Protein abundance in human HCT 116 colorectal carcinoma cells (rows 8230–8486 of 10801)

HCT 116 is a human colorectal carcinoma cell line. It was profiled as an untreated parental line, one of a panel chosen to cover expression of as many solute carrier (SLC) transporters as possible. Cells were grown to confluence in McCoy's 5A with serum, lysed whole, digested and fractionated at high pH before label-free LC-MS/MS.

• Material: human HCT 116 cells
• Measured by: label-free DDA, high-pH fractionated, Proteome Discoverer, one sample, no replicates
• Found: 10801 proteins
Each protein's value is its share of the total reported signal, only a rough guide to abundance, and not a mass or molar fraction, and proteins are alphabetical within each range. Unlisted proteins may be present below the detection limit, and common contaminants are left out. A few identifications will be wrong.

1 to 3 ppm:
{"gene": "AADAT", "protein": "Kynurenine/alpha-aminoadipate aminotransferase, mitochondrial"}
{"gene": "ABCC3", "protein": "ATP-binding cassette sub-family C member 3"}
{"gene": "ADIPOR1", "protein": "Adiponectin receptor protein 1"}
{"gene": "AK5", "protein": "Adenylate kinase isoenzyme 5"}
{"gene": "AMMECR1", "protein": "Nuclear protein AMMECR1"}
{"gene": "AMMECR1L", "protein": "AMMECR1-like protein"}
{"gene": "AMT", "protein": "Aminomethyltransferase, mitochondrial"}
{"gene": "ANKS4B", "protein": "Ankyrin repeat and SAM domain-containing protein 4B"}
{"gene": "ANO8", "protein": "Anoctamin-8"}
{"gene": "APOBR", "protein": "Apolipoprotein B receptor"}
{"gene": "ARHGAP28", "protein": "Rho GTPase-activating protein 28"}
{"gene": "ARHGEF6", "protein": "Rho guanine nucleotide exchange factor 6"}
{"gene": "ARL6", "protein": "ADP-ribosylation factor-like protein 6"}
{"gene": "ASNSD1", "protein": "Asparagine synthetase domain-containing protein 1"}
{"gene": "ATP7B", "protein": "Copper-transporting ATPase 2"}
{"gene": "BAHCC1", "protein": "BAH and coiled-coil domain-containing protein 1"}
{"gene": "BAHD1", "protein": "Bromo adjacent homology domain-containing 1 protein"}
{"gene": "BBC3", "protein": "Bcl-2-binding component 3, isoforms 1/2"}
{"gene": "BHLHA15", "protein": "Class A basic helix-loop-helix protein 15"}
{"gene": "BICRAL", "protein": "BRD4-interacting chromatin-remodeling complex-associated protein-like"}
{"gene": "BMP2", "protein": "Bone morphogenetic protein 2"}
{"gene": "BSCL2", "protein": "Seipin"}
{"gene": "CA8", "protein": "Carbonic anhydrase-related protein"}
{"gene": "CACNA2D2", "protein": "Voltage-dependent calcium channel subunit alpha-2/delta-2"}
{"gene": "CCDC102A", "protein": "Coiled-coil domain-containing protein 102A"}
{"gene": "CCHCR1", "protein": "Coiled-coil alpha-helical rod protein 1"}
{"gene": "CCN1", "protein": "CCN family member 1"}
{"gene": "CCNYL1", "protein": "Cyclin-Y-like protein 1"}
{"gene": "CENPM", "protein": "Centromere protein M"}
{"gene": "CENPP", "protein": "Centromere protein P"}
{"gene": "CEP20", "protein": "Centrosomal protein 20"}
{"gene": "CEP63", "protein": "Centrosomal protein of 63 kDa"}
{"gene": "CGREF1", "protein": "Cell growth regulator with EF hand domain protein 1"}
{"gene": "CNEP1R1", "protein": "Nuclear envelope phosphatase-regulatory subunit 1"}
{"gene": "CNKSR3", "protein": "Connector enhancer of kinase suppressor of ras 3"}
{"gene": "CNNM1", "protein": "Metal transporter CNNM1"}
{"gene": "CNOT6", "protein": "CCR4-NOT transcription complex subunit 6"}
{"gene": "CNPY4", "protein": "Protein canopy homolog 4"}
{"gene": "CNRIP1", "protein": "CB1 cannabinoid receptor-interacting protein 1"}
{"gene": "CNTLN", "protein": "Centlein"}
{"gene": "COL11A1", "protein": "Collagen alpha-1(XI) chain"}
{"gene": "CPE", "protein": "Carboxypeptidase E"}
{"gene": "CRACR2B", "protein": "EF-hand calcium-binding domain-containing protein 4A"}
{"gene": "CRAMP1", "protein": "Protein cramped-like"}
{"gene": "CREM", "protein": "cAMP-responsive element modulator"}
{"gene": "CTNNBIP1", "protein": "Beta-catenin-interacting protein 1"}
{"gene": "CTSL", "protein": "Procathepsin L"}
{"gene": "CYP1B1", "protein": "Cytochrome P450 1B1"}
{"gene": "DCAF8L2", "protein": "DDB1- and CUL4-associated factor 8-like protein 2"}
{"gene": "DCLRE1A", "protein": "DNA cross-link repair 1A protein"}
{"gene": "DENND4B", "protein": "DENN domain-containing protein 4B"}
{"gene": "DEPTOR", "protein": "DEP domain-containing mTOR-interacting protein"}
{"gene": "DESI2", "protein": "Deubiquitinase DESI2"}
{"gene": "DGKK", "protein": "Diacylglycerol kinase kappa"}
{"gene": "DIRAS1", "protein": "GTP-binding protein Di-Ras1"}
{"gene": "DNAL4", "protein": "Dynein axonemal light chain 4"}
{"gene": "DNASE1L1", "protein": "Deoxyribonuclease-1-like 1"}
{"gene": "DSE", "protein": "Dermatan-sulfate epimerase"}
{"gene": "DYNC1I1", "protein": "Cytoplasmic dynein 1 intermediate chain 1"}
{"gene": "E2F7", "protein": "Transcription factor E2F7"}
{"gene": "ELF3", "protein": "ETS-related transcription factor Elf-3"}
{"gene": "EPHA3", "protein": "Ephrin type-A receptor 3"}
{"gene": "EPOP", "protein": "Elongin BC and Polycomb repressive complex 2-associated protein"}
{"gene": "EURL", "protein": "Protein EURL homolog"}
{"gene": "FABP6", "protein": "Gastrotropin"}
{"gene": "FAM133B", "protein": "Protein FAM133B"}
{"gene": "FAM13A", "protein": "Protein FAM13A"}
{"gene": "FAM161A", "protein": "Protein FAM161A"}
{"gene": "FAM185A", "protein": "Protein FAM185A"}
{"gene": "FAM241B", "protein": "Protein FAM241B"}
{"gene": "FAN1", "protein": "Fanconi-associated nuclease 1"}
{"gene": "FANCF", "protein": "Fanconi anemia group F protein"}
{"gene": "FANCL", "protein": "E3 ubiquitin-protein ligase FANCL"}
{"gene": "FBXO46", "protein": "F-box only protein 46"}
{"gene": "FGFR1", "protein": "Fibroblast growth factor receptor 1"}
{"gene": "FGFR3", "protein": "Fibroblast growth factor receptor 3"}
{"gene": "FGFR4", "protein": "Fibroblast growth factor receptor 4"}
{"gene": "FHDC1", "protein": "FH2 domain-containing protein 1"}
{"gene": "FST", "protein": "Follistatin"}
{"gene": "FZD7", "protein": "Frizzled-7"}
{"gene": "GAL", "protein": "Galanin peptides"}
{"gene": "GALNT14", "protein": "Polypeptide N-acetylgalactosaminyltransferase 14"}
{"gene": "GALNT4", "protein": "Polypeptide N-acetylgalactosaminyltransferase 4"}
{"gene": "GAS7", "protein": "Growth arrest-specific protein 7"}
{"gene": "GIPC2", "protein": "PDZ domain-containing protein GIPC2"}
{"gene": "GLI2", "protein": "Zinc finger protein GLI2"}
{"gene": "GLS2", "protein": "Glutaminase liver isoform, mitochondrial"}
{"gene": "GSDMA", "protein": "Gasdermin-A"}
{"gene": "GTF3C6", "protein": "General transcription factor 3C polypeptide 6"}
{"gene": "GTPBP2", "protein": "GTP-binding protein 2"}
{"gene": "H3-3A", "protein": "Histone H3.3"}
{"gene": "HNF4A", "protein": "Hepatocyte nuclear factor 4-alpha"}
{"gene": "HOXA10", "protein": "Homeobox protein Hox-A10"}
{"gene": "HPS1", "protein": "BLOC-3 complex member HPS1"}
{"gene": "HPSE", "protein": "Heparanase"}
{"gene": "ID3", "protein": "DNA-binding protein inhibitor ID-3"}
{"gene": "IDUA", "protein": "Alpha-L-iduronidase"}
{"gene": "IFIH1", "protein": "Interferon-induced helicase C domain-containing protein 1"}
{"gene": "IFIT1", "protein": "Antiviral innate immune response effector IFIT1"}
{"gene": "IQCB1", "protein": "IQ calmodulin-binding motif-containing protein 1"}
{"gene": "ITGB1BP1", "protein": "Integrin beta-1-binding protein 1"}
{"gene": "ITPRIPL2", "protein": "Inositol 1,4,5-trisphosphate receptor-interacting protein-like 2"}
{"gene": "JARID2", "protein": "Protein Jumonji"}
{"gene": "KALRN", "protein": "Kalirin"}
{"gene": "KAT6B", "protein": "Histone acetyltransferase KAT6B"}
{"gene": "KATNIP", "protein": "Katanin-interacting protein"}
{"gene": "KCTD1", "protein": "BTB/POZ domain-containing protein KCTD1"}
{"gene": "KDM6B", "protein": "Lysine-specific demethylase 6B"}
{"gene": "KIF24", "protein": "Kinesin-like protein KIF24"}
{"gene": "KIF3C", "protein": "Kinesin-like protein KIF3C"}
{"gene": "KLF4", "protein": "Krueppel-like factor 4"}
{"gene": "KLHDC2", "protein": "Kelch domain-containing protein 2"}
{"gene": "KLHL25", "protein": "Kelch-like protein 25"}
{"gene": "KSR1", "protein": "Kinase suppressor of Ras 1"}
{"gene": "LIN37", "protein": "Protein lin-37 homolog"}
{"gene": "LIPT1", "protein": "Lipoyl amidotransferase LIPT1, mitochondrial"}
{"gene": "LMO4", "protein": "LIM domain transcription factor LMO4"}
{"gene": "LNX2", "protein": "Ligand of Numb protein X 2"}
{"gene": "LRP10", "protein": "Low-density lipoprotein receptor-related protein 10"}
{"gene": "LRRC75A", "protein": "Leucine-rich repeat-containing protein 75A"}
{"gene": "LYSMD3", "protein": "LysM and putative peptidoglycan-binding domain-containing protein 3"}
{"gene": "MACC1", "protein": "Metastasis-associated in colon cancer protein 1"}
{"gene": "MAGEA12", "protein": "Melanoma-associated antigen 12"}
{"gene": "MAN2C1", "protein": "Alpha-mannosidase 2C1"}
{"gene": "MAP1LC3B", "protein": "Microtubule-associated protein 1 light chain 3 beta"}
{"gene": "MAP3K3", "protein": "Mitogen-activated protein kinase kinase kinase 3"}
{"gene": "MARK4", "protein": "MAP/microtubule affinity-regulating kinase 4"}
{"gene": "ME3", "protein": "NADP-dependent malic enzyme, mitochondrial"}
{"gene": "MED11", "protein": "Mediator of RNA polymerase II transcription subunit 11"}
{"gene": "MEGF10", "protein": "Multiple epidermal growth factor-like domains protein 10"}
{"gene": "METTL25", "protein": "Probable methyltransferase-like protein 25"}
{"gene": "METTL4", "protein": "N(6)-adenine-specific methyltransferase METTL4"}
{"gene": "MFSD4B", "protein": "Sodium-dependent glucose transporter 1"}
{"gene": "MGST3", "protein": "Glutathione S-transferase 3, mitochondrial"}
{"gene": "MINDY1", "protein": "Ubiquitin carboxyl-terminal hydrolase MINDY-1"}
{"gene": "MOCS1", "protein": "Molybdenum cofactor biosynthesis protein 1"}
{"gene": "MPZL3", "protein": "Myelin protein zero-like protein 3"}
{"gene": "MSLN", "protein": "Mesothelin"}
{"gene": "NDFIP2", "protein": "NEDD4 family-interacting protein 2"}
{"gene": "NEIL1", "protein": "Endonuclease 8-like 1"}
{"gene": "NEU3", "protein": "Sialidase-3"}
{"gene": "NFKBIL1", "protein": "NF-kappa-B inhibitor-like protein 1"}
{"gene": "NID2", "protein": "Nidogen-2"}
{"gene": "NIPA1", "protein": "Magnesium transporter NIPA1"}
{"gene": "NMRK1", "protein": "Nicotinamide riboside kinase 1"}
{"gene": "NMU", "protein": "Neuromedin-U"}
{"gene": "NPHP3", "protein": "Nephrocystin-3"}
{"gene": "NTAQ1", "protein": "Protein N-terminal glutamine amidohydrolase"}
{"gene": "OGFRL1", "protein": "Opioid growth factor receptor-like protein 1"}
{"gene": "PAIP2", "protein": "Polyadenylate-binding protein-interacting protein 2"}
{"gene": "PALM3", "protein": "Paralemmin-3"}
{"gene": "PARP16", "protein": "Protein mono-ADP-ribosyltransferase PARP16"}
{"gene": "PDGFRA", "protein": "Platelet-derived growth factor receptor alpha"}
{"gene": "PGAP1", "protein": "GPI inositol-deacylase"}
{"gene": "PIGB", "protein": "GPI alpha-1,2-mannosyltransferase 3"}
{"gene": "PIGN", "protein": "GPI ethanolamine phosphate transferase 1"}
{"gene": "PIK3CD", "protein": "Phosphatidylinositol 4,5-bisphosphate 3-kinase catalytic subunit delta isoform"}
{"gene": "PLA2G6", "protein": "85/88 kDa calcium-independent phospholipase A2"}
{"gene": "PLEKHG1", "protein": "Pleckstrin homology domain-containing family G member 1"}
{"gene": "PPP1R3D", "protein": "Protein phosphatase 1 regulatory subunit 3D"}
{"gene": "PRIMPOL", "protein": "DNA-directed primase/polymerase protein"}
{"gene": "PRKCE", "protein": "Protein kinase C epsilon type"}
{"gene": "PRR3", "protein": "Proline-rich protein 3"}
{"gene": "PSMB10", "protein": "Proteasome subunit beta type-10"}
{"gene": "PTPDC1", "protein": "Protein tyrosine phosphatase domain-containing protein 1"}
{"gene": "PWWP2B", "protein": "PWWP domain-containing protein 2B"}
{"gene": "QNG1", "protein": "Queuosine 5'-phosphate N-glycosylase/hydrolase"}
{"gene": "RAB15", "protein": "Ras-related protein Rab-15"}
{"gene": "RAB27B", "protein": "Ras-related protein Rab-27B"}
{"gene": "RAB3D", "protein": "Ras-related protein Rab-3D"}
{"gene": "RASSF2", "protein": "Ras association domain-containing protein 2"}
{"gene": "RBL2", "protein": "Retinoblastoma-like protein 2"}
{"gene": "RCAN1", "protein": "Calcipressin-1"}
{"gene": "REV1", "protein": "DNA repair protein REV1"}
{"gene": "REXO5", "protein": "RNA exonuclease 5"}
{"gene": "RFLNB", "protein": "Refilin-B"}
{"gene": "RHBDD3", "protein": "Rhomboid domain-containing protein 3"}
{"gene": "RLBP1", "protein": "Retinaldehyde-binding protein 1"}
{"gene": "RMDN2", "protein": "Regulator of microtubule dynamics protein 2"}
{"gene": "RNF167", "protein": "E3 ubiquitin-protein ligase RNF167"}
{"gene": "RNF170", "protein": "E3 ubiquitin-protein ligase RNF170"}
{"gene": "RNF19A", "protein": "E3 ubiquitin-protein ligase RNF19A"}
{"gene": "ROR1", "protein": "Inactive tyrosine-protein kinase transmembrane receptor ROR1"}
{"gene": "RPGR", "protein": "X-linked retinitis pigmentosa GTPase regulator"}
{"gene": "RYK", "protein": "Tyrosine-protein kinase RYK"}
{"gene": "SEC11C", "protein": "Signal peptidase complex catalytic subunit SEC11C"}
{"gene": "SGCE", "protein": "Epsilon-sarcoglycan"}
{"gene": "SGK3", "protein": "Serine/threonine-protein kinase Sgk3"}
{"gene": "SIAH2", "protein": "E3 ubiquitin-protein ligase SIAH2"}
{"gene": "SLC25A40", "protein": "Mitochondrial glutathione transporter SLC25A40"}
{"gene": "SLC2A4RG", "protein": "SLC2A4 regulator"}
{"gene": "SLC30A5", "protein": "Proton-coupled zinc antiporter SLC30A5"}
{"gene": "SLC35A2", "protein": "UDP-galactose translocator"}
{"gene": "SLC38A7", "protein": "Sodium-coupled neutral amino acid transporter 7"}
{"gene": "SLC6A15", "protein": "Sodium-dependent neutral amino acid transporter B(0)AT2"}
{"gene": "SLC9A7", "protein": "Sodium/hydrogen exchanger 7"}
{"gene": "SLCO4A1", "protein": "Solute carrier organic anion transporter family member 4A1"}
{"gene": "SLF1", "protein": "SMC5-SMC6 complex localization factor protein 1"}
{"gene": "SNRNP25", "protein": "U11/U12 small nuclear ribonucleoprotein 25 kDa protein"}
{"gene": "SORBS2", "protein": "Sorbin and SH3 domain-containing protein 2"}
{"gene": "SP140L", "protein": "Nuclear body protein SP140-like protein"}
{"gene": "SPRY1", "protein": "Protein sprouty homolog 1"}
{"gene": "ST6GALNAC4", "protein": "Alpha-N-acetyl-neuraminyl-2,3-beta-galactosyl-1,3-N-acetyl-galactosaminide alpha-2,6-sialyltransferase"}
{"gene": "STK17A", "protein": "Serine/threonine-protein kinase 17A"}
{"gene": "STS", "protein": "Steryl-sulfatase"}
{"gene": "SYBU", "protein": "Syntabulin"}
{"gene": "SYN2", "protein": "Synapsin-2"}
{"gene": "SYT7", "protein": "Synaptotagmin-7"}
{"gene": "TAB3", "protein": "TGF-beta-activated kinase 1 and MAP3K7-binding protein 3"}
{"gene": "TBC1D12", "protein": "TBC1 domain family member 12"}
{"gene": "TBC1D14", "protein": "TBC1 domain family member 14"}
{"gene": "TEAD4", "protein": "Transcriptional enhancer factor TEF-3"}
{"gene": "TERF1", "protein": "Telomeric repeat-binding factor 1"}
{"gene": "TIAM2", "protein": "Rho guanine nucleotide exchange factor TIAM2"}
{"gene": "TMC4", "protein": "Voltage-gated chloride channel TMC4"}
{"gene": "TMCO4", "protein": "Transmembrane and coiled-coil domain-containing protein 4"}
{"gene": "TMEM161B", "protein": "Transmembrane protein 161B"}
{"gene": "TMEM67", "protein": "Meckelin"}
{"gene": "TNKS2", "protein": "Poly [ADP-ribose] polymerase tankyrase-2"}
{"gene": "TRAPPC2B", "protein": "Trafficking protein particle complex subunit 2B"}
{"gene": "TRIM23", "protein": "E3 ubiquitin-protein ligase TRIM23"}
{"gene": "TRIM7", "protein": "E3 ubiquitin-protein ligase TRIM7"}
{"gene": "TRMT12", "protein": "tRNA wybutosine-synthesizing protein 2 homolog"}
{"gene": "TSPAN18", "protein": "Tetraspanin-18"}
{"gene": "TTYH3", "protein": "Protein tweety homolog 3"}
{"gene": "UBA7", "protein": "Ubiquitin-like modifier-activating enzyme 7"}
{"gene": "UBE2W", "protein": "Ubiquitin-conjugating enzyme E2 W"}
{"gene": "ULBP3", "protein": "UL16-binding protein 3"}
{"gene": "USP45", "protein": "Ubiquitin carboxyl-terminal hydrolase 45"}
{"gene": "VDR", "protein": "Vitamin D3 receptor"}
{"gene": "VGLL1", "protein": "Transcription cofactor vestigial-like protein 1"}
{"gene": "VLDLR", "protein": "Very low-density lipoprotein receptor"}
{"gene": "VWA5A", "protein": "von Willebrand factor A domain-containing protein 5A"}
{"gene": "WDR25", "protein": "WD repeat-containing protein 25"}
{"gene": "WWC2", "protein": "Protein WWC2"}
{"gene": "ZBTB17", "protein": "Zinc finger and BTB domain-containing protein 17"}
{"gene": "ZFHX3", "protein": "Zinc finger homeobox protein 3"}
{"gene": "ZKSCAN4", "protein": "Zinc finger protein with KRAB and SCAN domains 4"}
{"gene": "ZMYND19", "protein": "Zinc finger MYND domain-containing protein 19"}
{"gene": "ZNF189", "protein": "Zinc finger protein 189"}
{"gene": "ZNF212", "protein": "Zinc finger protein 212"}
{"gene": "ZNF3", "protein": "Zinc finger protein 3"}
{"gene": "ZNF319", "protein": "Zinc finger protein 319"}
{"gene": "ZNF337", "protein": "Zinc finger protein 337"}
{"gene": "ZNF408", "protein": "Zinc finger protein 408"}
{"gene": "ZNF430", "protein": "Zinc finger protein 430"}
{"gene": "ZNF503", "protein": "Zinc finger protein 503"}
{"gene": "ZNF561", "protein": "Zinc finger protein 561"}
{"gene": "ZNF576", "protein": "Zinc finger protein 576"}
{"gene": "ZNF589", "protein": "Zinc finger protein 589"}
{"gene": "ZNF670", "protein": "Zinc finger protein 670"}
{"gene": "ZNF77", "protein": "Zinc finger protein 77"}
{"gene": "ZNF777", "protein": "Zinc finger protein 777"}
{"gene": "ZNF852", "protein": "Zinc finger protein 852"}
{"gene": "ZNG1B", "protein": "Zinc-regulated GTPase metalloprotein activator 1B"}
{"gene": "ZNG1C", "protein": "Zinc-regulated GTPase metalloprotein activator 1C"}
{"gene": "ZRANB1", "protein": "Ubiquitin thioesterase ZRANB1"}